# Danio rerio idh3b (Isocitrate dehydrogenase)

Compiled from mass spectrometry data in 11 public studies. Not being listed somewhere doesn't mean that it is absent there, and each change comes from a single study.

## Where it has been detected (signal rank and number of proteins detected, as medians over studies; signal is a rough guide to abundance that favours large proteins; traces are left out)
ventricle  #230 of 5000 (1 study)
atrium  #240 of 5300 (1 study)
larval trunk  #490 of 5700 (1 study)
heart  #250 of 1200 (1 study)
embryo  #690 of 3800 (1 study)
heart atrium  #350 of 830 (1 study)
heart ventricle  #260 of 440 (1 study)
sperm  #1100 of 4700 (1 study)
PAC2 cells  #1400 of 6400 (1 study)
liver  #1500 of 5200 (1 study)
eye  #1500 of 2700 (1 study)
larva  #3400 of 6000 (1 study)